== Hamp (Hepcidin), Mus musculus ==

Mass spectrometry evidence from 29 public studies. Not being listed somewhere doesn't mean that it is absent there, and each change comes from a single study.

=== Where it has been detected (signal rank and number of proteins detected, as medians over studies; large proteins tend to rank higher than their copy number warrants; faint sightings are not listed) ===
  urine | #170 of 580 (3 studies, 130 to 290)
  blood plasma | #290 of 800 (6 studies, 210 to 690)
  cerebrospinal fluid | #630 of 1900 (3 studies, 600 to 1000)
  hepatocytes | #3300 of 7100 (2 studies, 2500 to 4100)
  liver | #3100 of 5700 (11 studies, middle half 2300 to 3400)
  heart | #2600 of 3700 (2 studies, 1800 to 3300)
  right atrium | #3700 of 5500 (1 study)

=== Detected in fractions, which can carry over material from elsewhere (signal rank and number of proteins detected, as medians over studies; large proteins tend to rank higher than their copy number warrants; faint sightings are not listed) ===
  blood plasma, VLDL | #35 of 170 (1 study)

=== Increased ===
  proximal tubule megalin deletion vs Cre-negative control, before cardiac arrest and CPR — 24 h urine collections from adult LRP2(fl/fl);apoE-Cre mice — 27× (n=2)

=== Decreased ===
  medium from Atg7 knockout adipocytes vs medium from wild type adipocytes, both on high-fat diet — medium conditioned for 24 h by gonadal white adipose tissue adipocytes from high-fat-diet-fed mice — 2.5× (n=4)
  Lrrc58 siRNA B vs scramble siRNA — primary hepatocytes isolated from mouse liver, cultured — 1.6× (n=5)
  24 h 2D culture of primary hepatocytes vs whole liver — primary hepatocytes isolated from liver of adult male C57BL/6NTac mice and 2D-cultured vs liver of adult male C57BL/6NTac mice — 2.1× (n=8)